Proteome of wild-type human HAP1 cells, vehicle-treated (rows 1–132 of 6355)

HAP1 is a near-haploid human cell line derived from the chronic myeloid leukaemia line KBM-7 and is widely used for gene knockout studies. These unmodified parental cells were treated with the DMSO vehicle for 24 hours. They served as the wild-type reference in a study of how the SAGA co-activator complex, and in particular its acetyltransferase KAT2A, depends on the CORE subunit TADA1 for stability.

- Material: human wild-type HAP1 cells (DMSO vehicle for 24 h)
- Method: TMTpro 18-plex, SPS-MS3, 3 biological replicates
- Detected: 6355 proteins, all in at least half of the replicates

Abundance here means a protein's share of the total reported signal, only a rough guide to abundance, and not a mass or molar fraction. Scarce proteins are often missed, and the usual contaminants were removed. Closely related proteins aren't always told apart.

{"gene": "AHNAK", "protein id": "Q09666", "name": "Neuroblast differentiation-associated protein AHNAK", "amount (ppm)": 5500}
{"gene": "HSPD1", "protein id": "P10809", "name": "60 kDa heat shock protein, mitochondrial", "amount (ppm)": 5100}
{"gene": "EEF2", "protein id": "P13639", "name": "Elongation factor 2", "amount (ppm)": 4600}
{"gene": "PRKDC", "protein id": "P78527", "name": "DNA-dependent protein kinase catalytic subunit", "amount (ppm)": 4300}
{"gene": "ENO1", "protein id": "P06733", "name": "Alpha-enolase", "amount (ppm)": 4100}
{"gene": "PKM", "protein id": "P14618", "name": "Pyruvate kinase PKM", "amount (ppm)": 4100}
{"gene": "GAPDH", "protein id": "P04406", "name": "Glyceraldehyde-3-phosphate dehydrogenase", "amount (ppm)": 4000}
{"gene": "DYNC1H1", "protein id": "Q14204", "name": "Cytoplasmic dynein 1 heavy chain 1", "amount (ppm)": 3600}
{"gene": "NCL", "protein id": "P19338", "name": "Nucleolin", "amount (ppm)": 3600}
{"gene": "FASN", "protein id": "P49327", "name": "Fatty acid synthase", "amount (ppm)": 3300}
{"gene": "H4C1", "protein id": "P62805", "name": "Histone H4", "amount (ppm)": 3200}
{"gene": "HSPA8", "protein id": "P11142", "name": "Heat shock cognate 71 kDa protein", "amount (ppm)": 2800}
{"gene": "MKI67", "protein id": "P46013", "name": "Proliferation marker protein Ki-67", "amount (ppm)": 2800}
{"gene": "SPTAN1", "protein id": "Q13813", "name": "Spectrin alpha chain, non-erythrocytic 1", "amount (ppm)": 2600}
{"gene": "NPM1", "protein id": "P06748", "name": "Nucleophosmin", "amount (ppm)": 2600}
{"gene": "EEF1A1/EEF1A1P5", "protein id": "P68104", "name": "Elongation factor 1-alpha 1", "amount (ppm)": 2400}
{"gene": "HSP90AB1", "protein id": "P08238", "name": "Heat shock protein HSP 90-beta", "amount (ppm)": 2400}
{"gene": "SNRNP200", "protein id": "O75643", "name": "U5 small nuclear ribonucleoprotein 200 kDa helicase", "amount (ppm)": 2400}
{"gene": "MYH9", "protein id": "P35579", "name": "Myosin-9", "amount (ppm)": 2300}
{"gene": "PARP1", "protein id": "P09874", "name": "Poly [ADP-ribose] polymerase 1", "amount (ppm)": 2200}
{"gene": "PLEC", "protein id": "Q15149", "name": "Plectin", "amount (ppm)": 2200}
{"gene": "HSP90AA1", "protein id": "P07900", "name": "Heat shock protein HSP 90-alpha", "amount (ppm)": 2200}
{"gene": "LDHB", "protein id": "P07195", "name": "L-lactate dehydrogenase B chain", "amount (ppm)": 2200}
{"gene": "PRPF8", "protein id": "Q6P2Q9", "name": "Pre-mRNA-processing-splicing factor 8", "amount (ppm)": 2100}
{"gene": "HNRNPU", "protein id": "Q00839", "name": "Heterogeneous nuclear ribonucleoprotein U", "amount (ppm)": 2100}
{"gene": "FLNA", "protein id": "P21333", "name": "Filamin-A", "amount (ppm)": 2100}
{"gene": "HNRNPM", "protein id": "P52272", "name": "Heterogeneous nuclear ribonucleoprotein M", "amount (ppm)": 2100}
{"gene": "MAP1B", "protein id": "P46821", "name": "Microtubule-associated protein 1B", "amount (ppm)": 2000}
{"gene": "SPTBN1", "protein id": "Q01082", "name": "Spectrin beta chain, non-erythrocytic 1", "amount (ppm)": 2000}
{"gene": "CCT5", "protein id": "P48643", "name": "T-complex protein 1 subunit epsilon", "amount (ppm)": 1900}
{"gene": "EIF3A", "protein id": "Q14152", "name": "Eukaryotic translation initiation factor 3 subunit A", "amount (ppm)": 1900}
{"gene": "GCN1", "protein id": "Q92616", "name": "Stalled ribosome sensor GCN1", "amount (ppm)": 1900}
{"gene": "XRCC6", "protein id": "P12956", "name": "X-ray repair cross-complementing protein 6", "amount (ppm)": 1900}
{"gene": "LRPPRC", "protein id": "P42704", "name": "Leucine-rich PPR motif-containing protein, mitochondrial", "amount (ppm)": 1900}
{"gene": "PPIA", "protein id": "P62937", "name": "Peptidyl-prolyl cis-trans isomerase A", "amount (ppm)": 1800}
{"gene": "HSPA9", "protein id": "P38646", "name": "Stress-70 protein, mitochondrial", "amount (ppm)": 1800}
{"gene": "EPRS1", "protein id": "P07814", "name": "Bifunctional glutamate/proline--tRNA ligase", "amount (ppm)": 1800}
{"gene": "STIP1", "protein id": "P31948", "name": "Stress-induced-phosphoprotein 1", "amount (ppm)": 1800}
{"gene": "CKAP5", "protein id": "Q14008", "name": "Cytoskeleton-associated protein 5", "amount (ppm)": 1700}
{"gene": "MAP4", "protein id": "P27816", "name": "Microtubule-associated protein 4", "amount (ppm)": 1700}
{"gene": "TLN1", "protein id": "Q9Y490", "name": "Talin-1", "amount (ppm)": 1600}
{"gene": "TPI1", "protein id": "P60174", "name": "Triosephosphate isomerase", "amount (ppm)": 1600}
{"gene": "TOP2A", "protein id": "P11388", "name": "DNA topoisomerase 2-alpha", "amount (ppm)": 1600}
{"gene": "TPR", "protein id": "P12270", "name": "Nucleoprotein TPR", "amount (ppm)": 1600}
{"gene": "HSP90B1", "protein id": "P14625", "name": "Endoplasmin", "amount (ppm)": 1600}
{"gene": "GSTP1", "protein id": "P09211", "name": "Glutathione S-transferase P", "amount (ppm)": 1600}
{"gene": "CLTC", "protein id": "Q00610", "name": "Clathrin heavy chain 1", "amount (ppm)": 1500}
{"gene": "IPO5", "protein id": "O00410", "name": "Importin-5", "amount (ppm)": 1500}
{"gene": "SUPT16H", "protein id": "Q9Y5B9", "name": "FACT complex subunit SPT16", "amount (ppm)": 1500}
{"gene": "VCL", "protein id": "P18206", "name": "Vinculin", "amount (ppm)": 1500}
{"gene": "MTHFD1", "protein id": "P11586", "name": "C-1-tetrahydrofolate synthase, cytoplasmic", "amount (ppm)": 1500}
{"gene": "LDHA", "protein id": "P00338", "name": "L-lactate dehydrogenase A chain", "amount (ppm)": 1500}
{"gene": "CAD", "protein id": "P27708", "name": "Multifunctional protein CAD", "amount (ppm)": 1500}
{"gene": "XRCC5", "protein id": "P13010", "name": "X-ray repair cross-complementing protein 5", "amount (ppm)": 1500}
{"gene": "MYH10", "protein id": "P35580", "name": "Myosin-10", "amount (ppm)": 1500}
{"gene": "HSPA4", "protein id": "P34932", "name": "Heat shock 70 kDa protein 4", "amount (ppm)": 1500}
{"gene": "DDX21", "protein id": "Q9NR30", "name": "Nucleolar RNA helicase 2", "amount (ppm)": 1500}
{"gene": "PGK1", "protein id": "P00558", "name": "Phosphoglycerate kinase 1", "amount (ppm)": 1400}
{"gene": "TKT", "protein id": "P29401", "name": "Transketolase", "amount (ppm)": 1400}
{"gene": "ACLY", "protein id": "P53396", "name": "ATP-citrate synthase", "amount (ppm)": 1400}
{"gene": "CCT6A", "protein id": "P40227", "name": "T-complex protein 1 subunit zeta", "amount (ppm)": 1400}
{"gene": "HSPA5", "protein id": "P11021", "name": "Endoplasmic reticulum chaperone BiP", "amount (ppm)": 1400}
{"gene": "ATP5F1A", "protein id": "P25705", "name": "ATP synthase F(1) complex subunit alpha, mitochondrial", "amount (ppm)": 1400}
{"gene": "ATP5F1B", "protein id": "P06576", "name": "ATP synthase F(1) complex subunit beta, mitochondrial", "amount (ppm)": 1400}
{"gene": "HNRNPC", "protein id": "P07910", "name": "Heterogeneous nuclear ribonucleoproteins C1/C2", "amount (ppm)": 1400}
{"gene": "HSPE1", "protein id": "P61604", "name": "10 kDa heat shock protein, mitochondrial", "amount (ppm)": 1300}
{"gene": "EEF1G", "protein id": "P26641", "name": "Elongation factor 1-gamma", "amount (ppm)": 1300}
{"gene": "CCT8", "protein id": "P50990", "name": "T-complex protein 1 subunit theta", "amount (ppm)": 1300}
{"gene": "CCT3", "protein id": "P49368", "name": "T-complex protein 1 subunit gamma", "amount (ppm)": 1300}
{"gene": "RPL3", "protein id": "P39023", "name": "Large ribosomal subunit protein uL3", "amount (ppm)": 1300}
{"gene": "NASP", "protein id": "P49321", "name": "Nuclear autoantigenic sperm protein", "amount (ppm)": 1300}
{"gene": "DHX9", "protein id": "Q08211", "name": "ATP-dependent RNA helicase A", "amount (ppm)": 1300}
{"gene": "VCP", "protein id": "P55072", "name": "Transitional endoplasmic reticulum ATPase", "amount (ppm)": 1300}
{"gene": "RPS3", "protein id": "P23396", "name": "Small ribosomal subunit protein uS3", "amount (ppm)": 1300}
{"gene": "AKAP12", "protein id": "Q02952", "name": "A-kinase anchor protein 12", "amount (ppm)": 1300}
{"gene": "CCT2", "protein id": "P78371", "name": "T-complex protein 1 subunit beta", "amount (ppm)": 1300}
{"gene": "PRDX1", "protein id": "Q06830", "name": "Peroxiredoxin-1", "amount (ppm)": 1300}
{"gene": "AARS1", "protein id": "P49588", "name": "Alanine--tRNA ligase, cytoplasmic", "amount (ppm)": 1300}
{"gene": "P4HB", "protein id": "P07237", "name": "Protein disulfide-isomerase", "amount (ppm)": 1300}
{"gene": "FLNB", "protein id": "O75369", "name": "Filamin-B", "amount (ppm)": 1200}
{"gene": "HSPH1", "protein id": "Q92598", "name": "Heat shock protein 105 kDa", "amount (ppm)": 1200}
{"gene": "RANBP2", "protein id": "P49792", "name": "E3 SUMO-protein ligase RanBP2", "amount (ppm)": 1200}
{"gene": "VARS1", "protein id": "P26640", "name": "Valine--tRNA ligase", "amount (ppm)": 1200}
{"gene": "LMNB1", "protein id": "P20700", "name": "Lamin-B1", "amount (ppm)": 1200}
{"gene": "GART", "protein id": "P22102", "name": "Trifunctional purine biosynthetic protein adenosine-3", "amount (ppm)": 1200}
{"gene": "TCOF1", "protein id": "Q13428", "name": "Treacle protein", "amount (ppm)": 1200}
{"gene": "RPS2", "protein id": "P15880", "name": "Small ribosomal subunit protein uS5", "amount (ppm)": 1200}
{"gene": "PFN1", "protein id": "P07737", "name": "Profilin-1", "amount (ppm)": 1200}
{"gene": "YWHAE", "protein id": "P62258", "name": "14-3-3 protein epsilon", "amount (ppm)": 1200}
{"gene": "NUMA1", "protein id": "Q14980", "name": "Nuclear mitotic apparatus protein 1", "amount (ppm)": 1200}
{"gene": "CCT7", "protein id": "Q99832", "name": "T-complex protein 1 subunit eta", "amount (ppm)": 1200}
{"gene": "EIF4G1", "protein id": "Q04637", "name": "Eukaryotic translation initiation factor 4 gamma 1", "amount (ppm)": 1200}
{"gene": "GPI", "protein id": "P06744", "name": "Glucose-6-phosphate isomerase", "amount (ppm)": 1200}
{"gene": "XPO1", "protein id": "O14980", "name": "Exportin-1", "amount (ppm)": 1200}
{"gene": "HDLBP", "protein id": "Q00341", "name": "Vigilin", "amount (ppm)": 1100}
{"gene": "HNRNPA2B1", "protein id": "P22626", "name": "Heterogeneous nuclear ribonucleoproteins A2/B1", "amount (ppm)": 1100}
{"gene": "HNRNPD", "protein id": "Q14103", "name": "Heterogeneous nuclear ribonucleoprotein D0", "amount (ppm)": 1100}
{"gene": "TCP1", "protein id": "P17987", "name": "T-complex protein 1 subunit alpha", "amount (ppm)": 1100}
{"gene": "SMC1A", "protein id": "Q14683", "name": "Structural maintenance of chromosomes protein 1A", "amount (ppm)": 1100}
{"gene": "CALR", "protein id": "P27797", "name": "Calreticulin", "amount (ppm)": 1100}
{"gene": "DSP", "protein id": "P15924", "name": "Desmoplakin", "amount (ppm)": 1100}
{"gene": "PDIA3", "protein id": "P30101", "name": "Protein disulfide-isomerase A3", "amount (ppm)": 1100}
{"gene": "FKBP4", "protein id": "Q02790", "name": "Peptidyl-prolyl cis-trans isomerase FKBP4", "amount (ppm)": 1100}
{"gene": "MTREX", "protein id": "P42285", "name": "Exosome RNA helicase MTR4", "amount (ppm)": 1100}
{"gene": "UBA1", "protein id": "P22314", "name": "Ubiquitin-like modifier-activating enzyme 1", "amount (ppm)": 1100}
{"gene": "AHCY", "protein id": "P23526", "name": "Adenosylhomocysteinase", "amount (ppm)": 1100}
{"gene": "MDN1", "protein id": "Q9NU22", "name": "Midasin", "amount (ppm)": 1100}
{"gene": "CCT4", "protein id": "P50991", "name": "T-complex protein 1 subunit delta", "amount (ppm)": 1100}
{"gene": "SSB", "protein id": "P05455", "name": "Lupus La protein", "amount (ppm)": 1000}
{"gene": "HYOU1", "protein id": "Q9Y4L1", "name": "Hypoxia up-regulated protein 1", "amount (ppm)": 1000}
{"gene": "ANXA2/ANXA2P2", "protein id": "P07355", "name": "Annexin A2", "amount (ppm)": 1000}
{"gene": "RPS3A", "protein id": "P61247", "name": "Small ribosomal subunit protein eS1", "amount (ppm)": 1000}
{"gene": "DDX1", "protein id": "Q92499", "name": "ATP-dependent RNA helicase DDX1", "amount (ppm)": 1000}
{"gene": "CSE1L", "protein id": "P55060", "name": "Exportin-2", "amount (ppm)": 1000}
{"gene": "PDCD11", "protein id": "Q14690", "name": "Protein RRP5 homolog", "amount (ppm)": 1000}
{"gene": "SERBP1", "protein id": "Q8NC51", "name": "SERPINE1 mRNA-binding protein 1", "amount (ppm)": 1000}
{"gene": "ATP2A2", "protein id": "P16615", "name": "Sarcoplasmic/endoplasmic reticulum calcium ATPase 2", "amount (ppm)": 1000}
{"gene": "RPL4", "protein id": "P36578", "name": "Large ribosomal subunit protein uL4", "amount (ppm)": 1000}
{"gene": "SMC2", "protein id": "O95347", "name": "Structural maintenance of chromosomes protein 2", "amount (ppm)": 1000}
{"gene": "CAND1", "protein id": "Q86VP6", "name": "Cullin-associated NEDD8-dissociated protein 1", "amount (ppm)": 1000}
{"gene": "SF3B2", "protein id": "Q13435", "name": "Splicing factor 3B subunit 2", "amount (ppm)": 1000}
{"gene": "ILF3", "protein id": "Q12906", "name": "Interleukin enhancer-binding factor 3", "amount (ppm)": 1000}
{"gene": "PSMD1", "protein id": "Q99460", "name": "26S proteasome non-ATPase regulatory subunit 1", "amount (ppm)": 1000}
{"gene": "EFTUD2", "protein id": "Q15029", "name": "116 kDa U5 small nuclear ribonucleoprotein component", "amount (ppm)": 1000}
{"gene": "PGAM1", "protein id": "P18669", "name": "Phosphoglycerate mutase 1", "amount (ppm)": 1000}
{"gene": "RPLP0/RPLP0P6", "protein id": "P05388", "name": "Large ribosomal subunit protein uL10", "amount (ppm)": 1000}
{"gene": "RPS7", "protein id": "P62081", "name": "Small ribosomal subunit protein eS7", "amount (ppm)": 990}
{"gene": "GARS1", "protein id": "P41250", "name": "Glycine--tRNA ligase", "amount (ppm)": 990}
{"gene": "TUFM", "protein id": "P49411", "name": "Elongation factor Tu, mitochondrial", "amount (ppm)": 980}
{"gene": "LARS1", "protein id": "Q9P2J5", "name": "Leucine--tRNA ligase, cytoplasmic", "amount (ppm)": 980}
{"gene": "HMGB1/HMGB1P1", "protein id": "P09429", "name": "High mobility group protein B1", "amount (ppm)": 980}
{"gene": "YARS1", "protein id": "P54577", "name": "Tyrosine--tRNA ligase, cytoplasmic", "amount (ppm)": 980}

Abundant housekeeping proteins dominate the top ranks, including chaperones (HSPD1, HSP90AA1, HSP90AB1, HSPA8), translation factors (EEF2, EEF1A1) and glycolytic enzymes (ENO1, GAPDH, PKM, TPI1, LDHB). MKI67 and TOP2A rank high, consistent with proliferating cells. Very large proteins such as AHNAK, PRKDC and DYNC1H1 are near the top, which partly reflects how summed peptide intensities favour long proteins.